**FRS12, Protein FAR1-RELATED SEQUENCE 12 in Arabidopsis thaliana**

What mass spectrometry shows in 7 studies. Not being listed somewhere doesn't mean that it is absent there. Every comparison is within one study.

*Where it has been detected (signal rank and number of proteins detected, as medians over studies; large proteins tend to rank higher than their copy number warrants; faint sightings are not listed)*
  seed — rank 1400 of 7800 (1 study)
  whole plant — rank 3300 of 10000 (1 study)

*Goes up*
  imbibed (48 h) vs after-ripened seeds, monosomal fraction, in seeds of Arabidopsis thaliana accession Cvi-0: 4.5-fold (n=3)

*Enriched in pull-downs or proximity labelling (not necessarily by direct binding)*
  ACINUSΔRSB-TurboID vs TurboID-YFP control, in streptavidin pull-downs from 10-day-old Arabidopsis thaliana seedlings: 3.4-fold (n=3)
  RGA-TurboID pull-down vs GFP-TurboID control, in streptavidin pull-downs from Arabidopsis thaliana seedlings expressing RGA-TurboID vs streptavidin pull-downs from Arabidopsis thaliana seedlings expressing GFP-TurboID: 2.7-fold (n=3)
  histone H2B-TurboID pull-down vs nuclear TurboID-YFP control, in biotin-labelled streptavidin pull-downs from transgenic Arabidopsis thaliana seedlings expressing nuclear TurboID-YFP: 2.5-fold (n=3)
  CHR4 pull-down vs YFP alone, in GFP-trap pull-downs from nuclei of Arabidopsis thaliana shoot tissue: 7-fold (n=3)